# Glycine max GSTL3 – Lambda class glutathione S-transferase

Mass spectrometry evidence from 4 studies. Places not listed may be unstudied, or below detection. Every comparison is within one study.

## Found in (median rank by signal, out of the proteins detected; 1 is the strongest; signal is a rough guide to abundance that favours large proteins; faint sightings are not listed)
- alternative protein food  #240 of 4300 (1 study)
- seed  #270 of 3500 (1 study)
- leaf  #1200 of 1800 (1 study)
- root  #2300 of 5500 (1 study)

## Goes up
- low phosphate vs high phosphate — first trifoliate leaves of soybean (Williams 82) seedlings grown hydroponically — 2-fold (n=3)